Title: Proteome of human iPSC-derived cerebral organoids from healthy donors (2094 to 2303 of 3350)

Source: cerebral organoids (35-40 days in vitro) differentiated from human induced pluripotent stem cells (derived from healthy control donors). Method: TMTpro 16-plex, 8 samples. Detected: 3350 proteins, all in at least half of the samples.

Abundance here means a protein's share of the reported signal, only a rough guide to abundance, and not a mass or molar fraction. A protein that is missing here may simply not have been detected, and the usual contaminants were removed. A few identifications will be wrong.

2094. TKFC Triokinase/FMN cyclase [32 ppm]
2095. PPP2R5C Serine/threonine-protein phosphatase 2A 56 kDa regulatory subunit gamma isoform [32 ppm]
2096. PRPF3 U4/U6 small nuclear ribonucleoprotein Prp3 [32 ppm]
2097. LSM2 U6 snRNA-associated Sm-like protein LSm2 [31 ppm]
2098. ADSL Adenylosuccinate lyase [31 ppm]
2099. FXR2 RNA-binding protein FXR2 [31 ppm]
2100. TBC1D24 TBC1 domain family member 24 [31 ppm]
2101. NARS2 Asparaginyl-tRNA synthetase [31 ppm]
2102. ERLIN1/ERLIN2 Erlin-1 [31 ppm]
2103. H2AX/H2AC1/FAM184A Histone H2AX [31 ppm]
2104. TTN Titin [31 ppm]
2105. LGALSL Galectin-related protein [31 ppm]
2106. PRAF2 PRA1 family protein 2 [31 ppm]
2107. GFAP Glial fibrillary acidic protein [31 ppm]
2108. ELP3 Elongator complex protein 3 [31 ppm]
2109. EMC1 ER membrane protein complex subunit 1 [31 ppm]
2110. CYC1 Cytochrome c1, heme protein, mitochondrial [31 ppm]
2111. ANK2 Ankyrin-2 [31 ppm]
2112. MMP14 Matrix metalloproteinase-14 [31 ppm]
2113. DCUN1D1 DCN1-like protein 1 [31 ppm]
2114. CUL4B Cullin-4B [31 ppm]
2115. GIGYF2 GRB10-interacting GYF protein 2 [31 ppm]
2116. MMUT Methylmalonyl-CoA mutase, mitochondrial [31 ppm]
2117. RPLP1 Large ribosomal subunit protein P1 [31 ppm]
2118. ERO1A ERO1-like protein alpha [30 ppm]
2119. FKBP9/FKBP9P1 Peptidyl-prolyl cis-trans isomerase FKBP9 [30 ppm]
2120. LRRC1 Leucine-rich repeat-containing protein 1 [30 ppm]
2121. ANKRD17/ANKHD1 Ankyrin repeat domain-containing protein 17 [30 ppm]
2122. ENDOD1 Endonuclease domain-containing 1 protein [30 ppm]
2123. CNOT9 CCR4-NOT transcription complex subunit 9 [30 ppm]
2124. RAB23 Ras-related protein Rab-23 [30 ppm]
2125. UBXN7 UBX domain-containing protein 7 [30 ppm]
2126. COPS7B COP9 signalosome complex subunit 7b [30 ppm]
2127. NSD2 Histone-lysine N-methyltransferase NSD2 [30 ppm]
2128. ARPIN Arpin [30 ppm]
2129. UNC119B Protein unc-119 homolog B [30 ppm]
2130. TCF25 Ribosome quality control complex subunit TCF25 [30 ppm]
2131. PLBD2 Putative phospholipase B-like 2 [30 ppm]
2132. SQLE Squalene monooxygenase [30 ppm]
2133. GATAD2B Transcriptional repressor p66-beta [30 ppm]
2134. KRAS GTPase KRas [30 ppm]
2135. LMCD1 LIM and cysteine-rich domains protein 1 [30 ppm]
2136. CLIP2 CAP-Gly domain-containing linker protein 2 [30 ppm]
2137. MMS19 MMS19 nucleotide excision repair protein homolog [30 ppm]
2138. NRBP1 Nuclear receptor-binding protein [30 ppm]
2139. HSPA13 Heat shock 70 kDa protein 13 [30 ppm]
2140. BCAM Basal cell adhesion molecule [30 ppm]
2141. YLPM1 YLP motif-containing protein 1 [30 ppm]
2142. SEPTIN6 Septin-6 [30 ppm]
2143. GIT1 ARF GTPase-activating protein GIT1 [30 ppm]
2144. SLTM SAFB-like transcription modulator [30 ppm]
2145. COPE Coatomer subunit epsilon [30 ppm]
2146. ACAN Aggrecan core protein [30 ppm]
2147. GOLGA3 Golgin subfamily A member 3 [30 ppm]
2148. EPN1 Epsin-1 [30 ppm]
2149. CEP250 Centrosome-associated protein CEP250 [29 ppm]
2150. PEX14 Peroxisomal membrane protein PEX14 [29 ppm]
2151. PLIN2 Perilipin-2 [29 ppm]
2152. ERAP1 Endoplasmic reticulum aminopeptidase 1 [29 ppm]
2153. RHOC Rho-related GTP-binding protein RhoC [29 ppm]
2154. VAMP2/VAMP1 Vesicle-associated membrane protein 2 [29 ppm]
2155. CRYM Ketimine reductase mu-crystallin [29 ppm]
2156. UBQLN2/UBQLN1 Ubiquilin-2 [29 ppm]
2157. WDFY1 WD repeat and FYVE domain-containing protein 1 [29 ppm]
2158. ARID1A AT-rich interactive domain-containing protein 1A [29 ppm]
2159. NUP37 Nucleoporin Nup37 [29 ppm]
2160. ARID3A AT-rich interactive domain-containing protein 3A [29 ppm]
2161. MME Neprilysin [29 ppm]
2162. CD2BP2 CD2 antigen cytoplasmic tail-binding protein 2 [29 ppm]
2163. GORASP2 Golgi reassembly-stacking protein 2 [29 ppm]
2164. MRPS31 Small ribosomal subunit protein mS31 [29 ppm]
2165. GJA1 Gap junction alpha-1 protein [29 ppm]
2166. POLDIP3 Polymerase delta-interacting protein 3 [29 ppm]
2167. GGA1 ADP-ribosylation factor-binding protein GGA1 [29 ppm]
2168. PUM1 Pumilio homolog 1 [29 ppm]
2169. SAFB2 Scaffold attachment factor B2 [29 ppm]
2170. FERMT2 Fermitin family homolog 2 [29 ppm]
2171. ENOPH1 Enolase-phosphatase E1 [28 ppm]
2172. RPL36A Large ribosomal subunit protein eL42 [28 ppm]
2173. GTF2F1 General transcription factor IIF subunit 1 [28 ppm]
2174. ZC3H14 Zinc finger CCCH domain-containing protein 14 [28 ppm]
2175. GOLM1 Golgi membrane protein 1 [28 ppm]
2176. TCOF1 Treacle protein [28 ppm]
2177. EDC3 Enhancer of mRNA-decapping protein 3 [28 ppm]
2178. KMT2D Histone-lysine N-methyltransferase 2D [28 ppm]
2179. SREK1 Splicing regulatory glutamine/lysine-rich protein 1 [28 ppm]
2180. LIMS1/LIMS3/LIMS2 LIM and senescent cell antigen-like-containing domain protein 1 [28 ppm]
2181. GHITM Growth hormone-inducible transmembrane protein [28 ppm]
2182. VPS45 Vacuolar protein sorting-associated protein 45 [28 ppm]
2183. CSTF1 Cleavage stimulation factor subunit 1 [28 ppm]
2184. RAI14 Ankycorbin [28 ppm]
2185. DDX27 Probable ATP-dependent RNA helicase DDX27 [28 ppm]
2186. GLDC Glycine dehydrogenase (decarboxylating), mitochondrial [28 ppm]
2187. PPP4C Serine/threonine-protein phosphatase 4 catalytic subunit [28 ppm]
2188. POLDIP2 Polymerase delta-interacting protein 2 [28 ppm]
2189. POLR3B DNA-directed RNA polymerase III subunit RPC2 [28 ppm]
2190. MDN1 Midasin [27 ppm]
2191. JPT2 Jupiter microtubule associated homolog 2 [27 ppm]
2192. RBM17 Splicing factor 45 [27 ppm]
2193. ILVBL 2-hydroxyacyl-CoA lyase 2 [27 ppm]
2194. AAMDC Mth938 domain-containing protein [27 ppm]
2195. MRPL13 Large ribosomal subunit protein uL13m [27 ppm]
2196. P3H4 Endoplasmic reticulum protein SC65 [27 ppm]
2197. MAPK14 Mitogen-activated protein kinase 14 [27 ppm]
2198. ATP13A1 Endoplasmic reticulum transmembrane helix translocase [27 ppm]
2199. NELFB Negative elongation factor B [27 ppm]
2200. TNPO3 Transportin-3 [27 ppm]
2201. NUP214 Nuclear pore complex protein Nup214 [27 ppm]
2202. DICER1 Endoribonuclease Dicer [27 ppm]
2203. DST Dystonin [27 ppm]
2204. CMAS N-acylneuraminate cytidylyltransferase [27 ppm]
2205. CHMP5 Charged multivesicular body protein 5 [27 ppm]
2206. RRP1B Ribosomal RNA processing protein 1 homolog B [27 ppm]
2207. MGST1 Microsomal glutathione S-transferase 1 [27 ppm]
2208. DDX50 ATP-dependent RNA helicase DDX50 [27 ppm]
2209. PRRC2A Protein PRRC2A [27 ppm]
2210. NDUFA2 NADH dehydrogenase [ubiquinone] 1 alpha subcomplex subunit 2 [27 ppm]
2211. YES1/LYN/HCK Tyrosine-protein kinase Yes [27 ppm]
2212. WDR36 WD repeat-containing protein 36 [27 ppm]
2213. COLEC12 Collectin-12 [27 ppm]
2214. BTF3L4 Transcription factor BTF3 homolog 4 [27 ppm]
2215. VPS28 Vacuolar protein sorting-associated protein 28 homolog [27 ppm]
2216. TRRAP Transformation/transcription domain-associated protein [26 ppm]
2217. STAM2 Signal transducing adapter molecule 2 [26 ppm]
2218. GID8 Glucose-induced degradation protein 8 homolog [26 ppm]
2219. TRIM2 Tripartite motif-containing protein 2 [26 ppm]
2220. ECE1 Endothelin-converting enzyme 1 [26 ppm]
2221. TSPO Translocator protein [26 ppm]
2222. WDR77 Methylosome protein WDR77 [26 ppm]
2223. CASQ2 Calsequestrin-2 [26 ppm]
2224. CLDN6/CLDN4/CLDN9/… Claudin-6 [26 ppm]
2225. CD47 Leukocyte surface antigen CD47 [26 ppm]
2226. PTPN12 Tyrosine-protein phosphatase non-receptor type 12 [26 ppm]
2227. PPIL3 Peptidyl-prolyl cis-trans isomerase-like 3 [26 ppm]
2228. NLN Neurolysin, mitochondrial [26 ppm]
2229. AGPAT4 1-acyl-sn-glycerol-3-phosphate acyltransferase delta [26 ppm]
2230. CHMP4A Charged multivesicular body protein 4a [26 ppm]
2231. ARHGEF18 Rho guanine nucleotide exchange factor 18 [26 ppm]
2232. EPHB2/EPHB1 Ephrin type-B receptor 2 [26 ppm]
2233. ATP6V0D1 V-type proton ATPase subunit d 1 [26 ppm]
2234. GPM6B Neuronal membrane glycoprotein M6-b [26 ppm]
2235. KPNA6 Importin subunit alpha-7 [26 ppm]
2236. FARP1 FERM, ARHGEF and pleckstrin domain-containing protein 1 [26 ppm]
2237. GNPNAT1 Glucosamine 6-phosphate N-acetyltransferase [26 ppm]
2238. PYM1 Partner of Y14 and mago [25 ppm]
2239. PSMB10 Proteasome subunit beta type-10 [25 ppm]
2240. FMR1 Fragile X messenger ribonucleoprotein 1 [25 ppm]
2241. ARID1B AT-rich interactive domain-containing protein 1B [25 ppm]
2242. CWC27 Spliceosome-associated protein CWC27 homolog [25 ppm]
2243. RFC5 Replication factor C subunit 5 [25 ppm]
2244. RFC4 Replication factor C subunit 4 [25 ppm]
2245. VPS33B Vacuolar protein sorting-associated protein 33B [25 ppm]
2246. AGL Glycogen debranching enzyme [25 ppm]
2247. YME1L1 ATP-dependent zinc metalloprotease YME1L1 [25 ppm]
2248. HDHD2 Haloacid dehalogenase-like hydrolase domain-containing protein 2 [25 ppm]
2249. NOMO1/NOMO2/NOMO3 BOS complex subunit NOMO1 [25 ppm]
2250. SCAMP2 Secretory carrier-associated membrane protein 2 [25 ppm]
2251. ZC3H15 Zinc finger CCCH domain-containing protein 15 [25 ppm]
2252. ZNF428 Zinc finger protein 428 [25 ppm]
2253. NDUFA5 NADH dehydrogenase [ubiquinone] 1 alpha subcomplex subunit 5 [25 ppm]
2254. CLNS1A Methylosome subunit pICln [25 ppm]
2255. PDXP Chronophin [25 ppm]
2256. P3H3 Prolyl 3-hydroxylase 3 [25 ppm]
2257. HPF1 Histone PARylation factor 1 [25 ppm]
2258. HPCAL1/HPCA Hippocalcin-like protein 1 [25 ppm]
2259. PDIA5 Protein disulfide-isomerase A5 [25 ppm]
2260. PPIP5K2 Inositol hexakisphosphate and diphosphoinositol-pentakisphosphate kinase 2 [25 ppm]
2261. ATAT1 Alpha-tubulin N-acetyltransferase 1 [25 ppm]
2262. ITGB5 Integrin beta-5 [25 ppm]
2263. GDAP1 Ganglioside-induced differentiation-associated protein 1 [24 ppm]
2264. C11orf68 UPF0696 protein C11orf68 [24 ppm]
2265. LPCAT1 Lysophosphatidylcholine acyltransferase 1 [24 ppm]
2266. CUL1 Cullin-1 [24 ppm]
2267. PDCD10 Programmed cell death protein 10 [24 ppm]
2268. PPP1R9B Neurabin-2 [24 ppm]
2269. CRELD1 Protein disulfide isomerase CRELD1 [24 ppm]
2270. DCTN3 Dynactin subunit 3 [24 ppm]
2271. TMTC3 Protein O-mannosyl-transferase TMTC3 [24 ppm]
2272. DCTD Deoxycytidylate deaminase [24 ppm]
2273. ATP6V1E1/ATP6V1E2 V-type proton ATPase subunit E 1 [24 ppm]
2274. MIA3 Transport and Golgi organization protein 1 homolog [24 ppm]
2275. EIF3K Eukaryotic translation initiation factor 3 subunit K [24 ppm]
2276. MARK3 MAP/microtubule affinity-regulating kinase 3 [24 ppm]
2277. CHP1 Calcineurin B homologous protein 1 [24 ppm]
2278. MICOS13 MICOS complex subunit MIC13 [24 ppm]
2279. IGBP1/IGBP1C Immunoglobulin-binding protein 1 [24 ppm]
2280. RAB3GAP1 Rab3 GTPase-activating protein catalytic subunit [24 ppm]
2281. ACOX1 Peroxisomal acyl-coenzyme A oxidase 1 [24 ppm]
2282. RPP30 Ribonuclease P protein subunit p30 [24 ppm]
2283. TMED1 Transmembrane emp24 domain-containing protein 1 [24 ppm]
2284. CPSF2 Cleavage and polyadenylation specificity factor subunit 2 [23 ppm]
2285. MYO1C Unconventional myosin-Ic [23 ppm]
2286. PDLIM7 PDZ and LIM domain protein 7 [23 ppm]
2287. TFCP2 Alpha-globin transcription factor CP2 [23 ppm]
2288. STAG1 Cohesin subunit SA-1 [23 ppm]
2289. C2 Complement C2 [23 ppm]
2290. TMED4 Transmembrane emp24 domain-containing protein 4 [23 ppm]
2291. ARIH1 E3 ubiquitin-protein ligase ARIH1 [23 ppm]
2292. GEMIN5 Gem-associated protein 5 [23 ppm]
2293. GFUS GDP-L-fucose synthase [23 ppm]
2294. STXBP1 Syntaxin-binding protein 1 [23 ppm]
2295. WDR3 WD repeat-containing protein 3 [23 ppm]
2296. LSAMP Limbic system-associated membrane protein [23 ppm]
2297. MAN1A1 Mannosyl-oligosaccharide 1,2-alpha-mannosidase IA [23 ppm]
2298. HAPLN1 Hyaluronan and proteoglycan link protein 1 [23 ppm]
2299. DNAJC13 DnaJ homolog subfamily C member 13 [23 ppm]
2300. RNF40 E3 ubiquitin-protein ligase BRE1B [23 ppm]
2301. COG1 Conserved oligomeric Golgi complex subunit 1 [23 ppm]
2302. RBBP9 Serine hydrolase RBBP9 [23 ppm]
2303. AP1S1 AP-1 complex subunit sigma-1A [23 ppm]